# TCDM_00584 Phosphatidylinositol-4-phosphate 5-kinase in Trypanosoma cruzi

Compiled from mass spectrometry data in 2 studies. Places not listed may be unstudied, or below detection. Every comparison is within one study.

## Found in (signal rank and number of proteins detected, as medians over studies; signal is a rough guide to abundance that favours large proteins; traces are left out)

cultured cells: no. 1600 of 3700 (1 study)

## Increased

Trypanosoma cruzi Sylvio X10 metacyclic trypomastigotes purified from culture vs Trypanosoma cruzi Sylvio X10 epimastigotes from axenic culture; metacyclic trypomastigotes vs epimastigotes: 2.8× (n=4)
Trypanosoma cruzi Sylvio X10 amastigotes purified from infected H9-C2 cardiomyocyte cultures vs Trypanosoma cruzi Sylvio X10 epimastigotes from axenic culture; amastigotes vs epimastigotes: 1.7× (n=4)
Trypanosoma cruzi Sylvio X10 cell culture-derived trypomastigotes from infected H9-C2 cardiomyocyte cultures vs Trypanosoma cruzi Sylvio X10 epimastigotes from axenic culture; cell-derived trypomastigotes vs epimastigotes: 4.1× (n=4)